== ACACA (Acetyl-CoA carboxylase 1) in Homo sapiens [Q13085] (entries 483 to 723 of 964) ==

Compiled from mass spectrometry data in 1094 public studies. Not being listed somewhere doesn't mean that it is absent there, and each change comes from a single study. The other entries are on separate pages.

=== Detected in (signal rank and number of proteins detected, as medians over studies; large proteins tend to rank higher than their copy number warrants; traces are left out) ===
• LP-1 cells  rank 2700 of 8100 (1 study)
• HepaRG cells  rank 1500 of 2400 (1 study)
• MDA-MB-415 cells  rank 1900 of 4000 (1 study)
• DKFZ-BT66 cells  rank 2300 of 5700 (1 study)
• HMy2.C1R cells  rank 2700 of 7700 (1 study)
• lung endothelial cells  rank 2800 of 8500 (1 study)
• Panc-1 cells  rank 2500 of 6600 (5 studies, 1300 to 2900)
• AMO-1 cells  rank 2200 of 5300 (1 study)
• podocytes  rank 1700 of 2900 (1 study)
• cardiac microtissue  rank 1800 of 3300 (1 study)
• HEL cells  rank 2300 of 5500 (1 study)
• left atrium  rank 2300 of 5300 (1 study)
• SF188 cells  rank 1700 of 2800 (1 study)
• iPSC-derived endothelial cells  rank 2600 of 6700 (1 study)
• THP-1 macrophages  rank 2400 of 5500 (7 studies, 370 to 3200)
• LPS141 cells  rank 2600 of 6600 (1 study)
• HCT-15 cells  rank 2300 of 5400 (1 study)
• AC16 cells  rank 2600 of 6500 (2 studies, 2400 to 2700)
• epithelial cells  rank 1700 of 2900 (1 study)
• dermal fibroblasts  rank 2500 of 5800 (5 studies, 880 to 2900)
• cardiac endothelial cells  rank 3000 of 8400 (1 study)
• CuFi-5 cells  rank 2000 of 3700 (1 study)
• thoracic aorta  rank 2700 of 6800 (1 study)
• HD-MB03 cells  rank 2200 of 4300 (2 studies, 2000 to 2300)
• OVSAHO cells  rank 2300 of 5000 (1 study)
• fibroblasts  rank 2700 of 6800 (5 studies, 780 to 3300)
• N/TERT-1 keratinocytes  rank 2700 of 6900 (1 study)
• VL-17A cells  rank 2600 of 6100 (1 study)
• skeletal muscle  rank 2300 of 4700 (3 studies, 1600 to 3500)
• monocyte-derived mature dendritic cells  rank 2100 of 3900 (1 study)
• KM12SM cells  rank 2700 of 6700 (1 study)
• skin fibroblasts  rank 2100 of 4100 (7 studies, 770 to 2900)
• liver endothelial cells  rank 3000 of 8400 (1 study)
• soleus muscle  rank 2500 of 5800 (1 study)
• PL45 cells  rank 1700 of 2500 (1 study)
• NIH:OVCAR-3 cells  rank 2300 of 4900 (1 study)
• WaGa cells (Homo sapiens with Merkel cell polyomavirus)  rank 2200 of 4200 (1 study)
• aortic smooth muscle cells  rank 2400 of 5300 (1 study)
• DAOY cells  rank 2600 of 5900 (2 studies, 1900 to 3300)
• pancreas  rank 2700 of 6300 (2 studies)
• T cells  rank 2300 of 4800 (4 studies, 1300 to 3100)
• colon goblet cells  rank 2800 of 6800 (1 study)
• brainstem  rank 2100 of 4000 (1 study)
• pancreatic islets  rank 2600 of 5800 (2 studies, 2300 to 2900)
• frontal cortex  rank 2100 of 3900 (4 studies, 1900 to 4100)
• hippocampus  rank 2200 of 4200 (3 studies, 940 to 2300)
• LN-229 cells  rank 1800 of 2900 (1 study)
• teratoma  rank 2000 of 3400 (1 study)
• KM12C cells  rank 2800 of 6800 (1 study)
• HaCaT cells (Homo sapiens with Human alphaherpesvirus 1)  rank 2600 of 5800 (1 study)
• blood outgrowth endothelial cells  rank 3100 of 8300 (1 study)
• JSQ-3 cells  rank 2000 of 3300 (1 study)
• PeTa cells  rank 2100 of 3700 (1 study)
• BJ fibroblasts  rank 1700 of 2500 (1 study)
• Patu-T cells  rank 1800 of 2800 (1 study)
• parietal cortex  rank 2100 of 3700 (1 study)
• CaOV3 cells  rank 2500 of 5000 (1 study)
• intrahepatic cholangiocarcinoma cell lines  rank 1800 of 2700 (1 study)
• OPM-2 cells  rank 3100 of 8100 (1 study)
• AML cells  rank 2600 of 5700 (3 studies, 510 to 3000)
• RCC4 cells  rank 2800 of 6300 (1 study)
• pleura  rank 2600 of 5500 (1 study)
• frontal lobe  rank 1900 of 3000 (1 study)
• Hs 766T cells  rank 1800 of 2700 (1 study)
• lung tumor  rank 2400 of 4700 (5 studies, 1400 to 3300)
• meibomian gland carcinoma cells  rank 2200 of 3800 (1 study)
• ovarian carcinoma  rank 2400 of 4400 (1 study)
• colon  rank 2400 of 4400 (5 studies, 1700 to 4300)
• 143B cells  rank 2400 of 4500 (1 study)
• NLF cells  rank 2100 of 3600 (1 study)
• SQ20B cells  rank 2000 of 3200 (1 study)
• OVCAR-3 cells  rank 3300 of 8700 (2 studies, 2300 to 4400)
• diffuse intrinsic pontine glioma cells  rank 2300 of 4100 (1 study)
• CD34+ hematopoietic stem/progenitor cells  rank 3000 of 7000 (1 study)
• proximal tubular epithelial cells  rank 2900 of 6400 (1 study)
• occipital cortex  rank 2200 of 3800 (1 study)
• colorectal adenoma  rank 2600 of 5200 (2 studies, 2300 to 2900)
• germinal vesicle oocytes  rank 2800 of 6000 (1 study)
• CD4+ T cells  rank 3200 of 7700 (2 studies, 2900 to 3500)
• BT40 cells  rank 2500 of 4600 (1 study)
• IMR-90 cells  rank 3200 of 7500 (1 study)
• coronary artery endothelial cells  rank 2500 of 4800 (2 studies, 2400 to 2700)
• low-density neutrophils  rank 2100 of 3200 (1 study)
• endothelial colony forming cells  rank 3400 of 8300 (1 study)
• right atrium  rank 2700 of 5200 (2 studies, 2300 to 3100)
• articular chondrocytes  rank 3200 of 7200 (1 study)
• HMC3 cells  rank 3400 of 8100 (2 studies, 1400 to 5400)
• skeletal muscle myotubes  rank 2200 of 3300 (1 study)
• dental pulp stem cells  rank 2500 of 4400 (1 study)
• SK-N-SH cells (Homo sapiens with Japanese encephalitis virus)  rank 2100 of 3200 (1 study)
• SD-1 cells  rank 2900 of 5700 (1 study)
• cerebellum  rank 2300 of 3800 (1 study)
• MFM223 and MDA-MB-231 cells  rank 3200 of 6900 (1 study)
• SCC61 cells  rank 2200 of 3300 (1 study)
• H1975 cells  rank 2100 of 3000 (1 study)
• peripheral blood mononuclear cells  rank 2900 of 5700 (2 studies, 2800 to 3000)
• platelets  rank 2400 of 3800 (2 studies, 2100 to 2600)
• iPSC-derived midbrain dopaminergic neurons  rank 3200 of 6800 (2 studies, 2200 to 4200)
• SK-N-SH cells (Homo sapiens with West Nile virus)  rank 2200 of 3200 (1 study)
• ovarian tumor  rank 3300 of 7300 (3 studies, 2600 to 3400)
• kidney tubules  rank 2700 of 5000 (1 study)
• pancreatic tumor  rank 3500 of 8200 (2 studies, 2700 to 4400)
• temporal lobe  rank 2400 of 3800 (1 study)
• telencephalic organoids  rank 3000 of 5900 (1 study)
• dentate gyrus  rank 2700 of 4900 (1 study)
• SK-N-SH cells  rank 2300 of 3300 (1 study)
• nasal mucosa  rank 2500 of 4000 (1 study)
• coronary artery smooth muscle cells  rank 2500 of 4000 (1 study)
• MEG-01 cells  rank 3400 of 7300 (2 studies, 1900 to 4900)
• NCI-H23 cells  rank 3100 of 6100 (2 studies, 2200 to 4000)
• induced hepatocytes  rank 3100 of 5900 (1 study)
• olfactory bulb  rank 2300 of 3300 (1 study)
• stratum corneum  rank 2400 of 3500 (1 study)
• CD4+ CAR-T cells  rank 2900 of 5100 (1 study)
• kidney  rank 3200 of 6400 (1 study)
• monocyte-derived mature dendritic cells (Homo sapiens with Human alphaherpesvirus 2)  rank 2500 of 3800 (1 study)
• blood platelets  rank 2600 of 4100 (1 study)
• tumor-associated macrophages  rank 2800 of 4700 (2 studies, 1300 to 4300)
• 2-cell embryo  rank 3200 of 6100 (1 study)
• Burkitt lymphoma tumor  rank 2900 of 4900 (1 study)
• astrocytes (Homo sapiens with Severe acute respiratory syndrome coronavirus 2)  rank 3100 of 5600 (1 study)
• peripheral blood leukemia cells  rank 3100 of 5600 (3 studies, 2800 to 3400)
• kidney tubulointerstitium  rank 3400 of 6800 (1 study)
• skin-derived mast cells  rank 2700 of 4100 (1 study)
• transplanted colon organoids  rank 2900 of 4700 (1 study)
• astrocytes (Homo sapiens with Human immunodeficiency virus 1 with Severe acute respiratory syndrome coronavirus 2)  rank 3100 of 5600 (1 study)
• monocyte-derived macrophages  rank 3200 of 5900 (3 studies, 2800 to 3700)
• blood neutrophils  rank 3000 of 5000 (1 study)
• blastocyst  rank 3200 of 5800 (1 study)
• AGS cells  rank 3100 of 5300 (3 studies, 1700 to 3400)
• BeWo b30 cells  rank 2700 of 4000 (1 study)
• heart left ventricle  rank 3500 of 6800 (2 studies, 3300 to 3700)
• iPSC-derived macrophages  rank 4100 of 9100 (1 study)
• monocyte-derived mature dendritic cells (Homo sapiens with Human alphaherpesvirus 1)  rank 2700 of 3900 (1 study)
• KURAMOCHI cells  rank 3100 of 5100 (1 study)
• rectal cancer  rank 2800 of 4000 (1 study)
• HK-2 cells (Homo sapiens with Severe acute respiratory syndrome coronavirus 2)  rank 2900 of 4300 (1 study)
• choroid plexus organoids  rank 3600 of 6300 (1 study)
• peripheral blood AML blasts  rank 3400 of 5500 (1 study)
• neurons  rank 3500 of 5800 (1 study)
• double-positive cells  rank 3500 of 5800 (1 study)
• OV231 cells  rank 3900 of 7200 (1 study)
• SK-N-SH cells (Homo sapiens with Severe acute respiratory syndrome coronavirus 2)  rank 3100 of 4600 (1 study)
• microglia  rank 4100 of 7200 (1 study)
• anterior lens capsule  rank 3600 of 5500 (1 study)
• skin tumor  rank 3900 of 6500 (1 study)
• exocrine pancreas  rank 4000 of 6700 (1 study)
• low-grade serous ovarian carcinoma cell lines  rank 3700 of 5500 (1 study)
• left ventricle  rank 4100 of 6200 (3 studies, 2300 to 5000)
• PEO1 cells  rank 4300 of 6300 (1 study)
• leukemic stem/progenitor cells  rank 5100 of 7800 (1 study)
• mobilized peripheral blood CD34+ cells  rank 5500 of 8300 (1 study)

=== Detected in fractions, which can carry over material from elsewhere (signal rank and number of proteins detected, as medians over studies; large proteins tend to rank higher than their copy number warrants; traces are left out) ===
• T128 cells, cell surface  rank 84 of 2800 (1 study)
• angular gyrus, sarkosyl-insoluble fraction  rank 140 of 7500 (1 study)
• B cells, cell surface (Homo sapiens with Human gammaherpesvirus 4)  rank 54 of 410 (1 study)
• breast adipose tissue, extracellular vesicles  rank 140 of 2300 (1 study)
• MDA-MB-231 cells, sheddome supernatant  rank 140 of 2100 (1 study)
• K562 cells, NP-40-soluble fraction  rank 250 of 5400 (1 study)
• AMO-1 cells, cell surface  rank 200 of 3400 (1 study)
• fibroblasts, cytosol (Homo sapiens with Murine respirovirus)  rank 300 of 5900 (1 study)
• fetal cortex cerebroids, insoluble extracellular matrix fraction  rank 200 of 2500 (1 study)
• fibroblasts, cytosol  rank 320 of 6100 (1 study)
• retinal pigment epithelium, mitochondria-enriched fraction  rank 270 of 4100 (1 study)
• COLO 205 cells, extracellular vesicles  rank 190 of 2100 (1 study)
• CD14+ monocytes, cell surface  rank 98 of 500 (1 study)
• PC-3 cells, extracellular vesicles  rank 270 of 3600 (1 study)
• Huh7 cells, cytoplasm  rank 340 of 5700 (1 study)
• MIHA cells, extracellular vesicles  rank 200 of 1800 (1 study)
• adipocytes, mitochondria  rank 240 of 2000 (1 study)
• HEK293T cells, FUS droplets  rank 260 of 2400 (1 study)
• monocytes, cell surface  rank 120 of 500 (1 study)
• MCF-7 cells, extracellular vesicles  rank 250 of 2000 (1 study)
• cerebral cortex, synaptoneurosomes  rank 410 of 5400 (1 study)
• C-33 A cells, cytoplasm  rank 280 of 2300 (1 study)
• N/TERT keratinocytes, cell surface  rank 330 of 2800 (1 study)
• LNCaP cells, extracellular vesicles  rank 380 of 3800 (1 study)
• liver, RIPA-soluble fraction  rank 320 of 2200 (1 study)
• iPSC-derived cortical neurons, insoluble fraction  rank 410 of 3200 (1 study)
• HEK293T cells, REEP5-positive ER membrane vesicles  rank 440 of 3700 (1 study)
• iPSC-derived motor neurons, synaptosomes  rank 430 of 3300 (1 study)
• H1299 cells, nuclear inclusions  rank 430 of 3300 (1 study)
• HEK293 cells, polysome fractions 9-10  rank 420 of 2900 (1 study)
• HBEC34-KT cells, culture medium  rank 600 of 5000 (1 study)
• K562 cells, lysosomal insoluble fraction  rank 510 of 3600 (1 study)
• naive pluripotent stem cells, chromatin  rank 640 of 5600 (1 study)
• Expi293F cells, extracellular vesicles  rank 460 of 2900 (1 study)
• RT4 cells, amyloid fraction  rank 330 of 1300 (1 study)
• HEK293 cells, cytosol  rank 550 of 3500 (1 study)
• HCT116 cells, cytoplasm  rank 520 of 3000 (2 studies, 220 to 820)
• A549 cells, late endosomes (Homo sapiens with Influenza A virus)  rank 840 of 7200 (1 study)
• fibroblasts, organelles (Homo sapiens with Murine respirovirus)  rank 830 of 6700 (1 study)
• fibroblasts, organelles  rank 850 of 6700 (1 study)
• spinal cord, synaptoneurosomes  rank 770 of 5500 (1 study)
• HEK293T cells, microsomes  rank 860 of 6400 (1 study)
• HT-1197 cells, amyloid fraction  rank 430 of 1500 (1 study)
• HEK293T cells, extracellular vesicles  rank 520 of 2100 (2 studies, 510 to 530)
• keratinocytes, integrin adhesion complexes  rank 440 of 1500 (1 study)
• Jurkat cells, extracellular vesicles  rank 750 of 3600 (1 study)
• HCT116 cells, membranes  rank 600 of 2400 (1 study)
• NCCIT cells, membranes  rank 730 of 3400 (1 study)
• fetal cortex cerebroids, soluble ECM fraction  rank 680 of 2800 (1 study)
• A549 cells, early endosomes (Homo sapiens with Influenza A virus)  rank 1100 of 7400 (1 study)
• HCT116 cells, nucleus  rank 860 of 4100 (2 studies, 310 to 1400)
• HT-29 cells, extracellular vesicles  rank 660 of 2300 (1 study)
• virions (Zaire ebolavirus with Homo sapiens)  rank 780 of 3300 (1 study)
• HEK293F cells, cytoplasm  rank 1100 of 5700 (1 study)
• HEK293 cells, soluble fraction  rank 930 of 4300 (1 study)
• rhabdomyosarcoma cells, membranes  rank 960 of 4500 (1 study)
• BLaER1 cells, chromatin  rank 1000 of 4800 (1 study)
• NGP cells, plasma membrane  rank 1300 of 5500 (1 study)
• 16HBE14o- cells, microvesicles  rank 1100 of 3800 (1 study)
• HEK293 cells, chromatin  rank 1200 of 4500 (1 study)
• foreskin fibroblasts, cytoplasm  rank 1500 of 5900 (1 study)
• engineered vascular tissue, ECM-enriched extract (guanidine)  rank 1800 of 7800 (1 study)
• fibroblasts, nucleus (Homo sapiens with Murine respirovirus)  rank 1700 of 6600 (1 study)
• fibroblasts, nucleus  rank 1700 of 6600 (1 study)
• iPSC-derived cardiac fibroblast matrix, decellularized extracellular matrix  rank 1700 of 5700 (1 study)
• IMR-90 cells, insoluble fraction  rank 2100 of 7300 (1 study)
• engineered vascular tissue, soluble extract  rank 2300 of 8100 (1 study)

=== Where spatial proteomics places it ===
• cytosol  NCI-H1975 cells, NCI-H2009 cells, NCI-H727 cells, HEK293 cells, THP-1 cells, A549 cells
• cytosol, including cytoskeleton  HCC827 cells, NCI-H322 cells

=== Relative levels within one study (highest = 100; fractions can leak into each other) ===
• T47D cells 100, CAL-51 cells 68, HCC38 cells 65, HCC1419 cells 60, down to BT-20 cells 37
• induced pluripotent stem cells 100, cortical neurons 40, neural progenitor cells 38
• hepatocytes 100, liver sinusoidal endothelial cells 96, hepatic stellate cells 24, Kupffer cells 2
• induced pluripotent stem cells 100, embryoid bodies 52, foreskin fibroblasts 50
• HT-29 cells 100, induced pluripotent stem cells 96, RKO cells 53
• embryonic stem cells 100, embryoid bodies 71, foreskin fibroblasts 53
• embryonic stem cells 100, embryoid bodies 52, foreskin fibroblasts 50
• THP-1 cells 100, MOLM-13 cells 96, KG-1 cells 91, MV4-11 cells 87, down to SD-1 cells 13
• SK-MEL-1 cells 100, SH-4 cells 96, A375 cells 86, G-361 cells 70, down to SK-MEL-3 cells 43
• MOLT-4 cells 100, ALL-PO cells 85, 697 cells 80, SEM cells 77, down to COG-LL-402h cells 30
• MKN cells 100, NUGC cells 94, HFE cells 32
• adipocytes 100, white adipose tissue 90, stromal vascular fraction 14
• HuH-1 cells 100, PLC/PRF/5 cells 74, Huh7 cells 74, PH5CH hepatocytes 67, down to SNU-182 cells 46
• A431 cells 100, NCI-H2030 cells 81, Jurkat cells 59, K562 cells 57, down to LPS141 cells 25
• SW1990 cells 100, Panc 10.05 cells 79, HPAC cells 64, MIA PaCa-2 cells 50, down to PANC-1 cells 27
• K562 cells 100, A549 cells 90, GAMG cells 89, HepG2 cells 55, down to Jurkat cells 26
• HuH-1 cells 100, PLC/PRF/5 cells 74, Huh7 cells 74, PH5CH cells 66, down to SNU-182 cells 46
• NCI-H1975 cells culture medium 100, NCI-H1437 cells culture medium 97, NCI-H23 cells culture medium 40
• A2780 cells 100, SK-OV-3 cells 84, IGROV1 cells 68, JHOC-5 cells 53, down to KURAMOCHI cells 23
• fractions of neural stem cells: cytosol 100, whole 91, nucleus 24